## Glycine max C6TEE9, Protein CDI

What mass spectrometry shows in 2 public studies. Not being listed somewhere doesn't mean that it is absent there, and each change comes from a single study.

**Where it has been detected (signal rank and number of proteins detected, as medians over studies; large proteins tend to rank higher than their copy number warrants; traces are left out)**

* root	#1600 of 5500 (1 study)
* radicle	#1900 of 3100 (1 study)

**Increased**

* flooding (2 days) vs non-flooded, in wild type, in roots including hypocotyl of 4-day-old soybean seedlings, cultivar Enrei: 2.8× (n=3)
* flooding (2 days) vs non-flooded, in mutant line, in roots including hypocotyl of 4-day-old soybean seedlings, flooding-tolerant mutant line: 2.9× (n=3)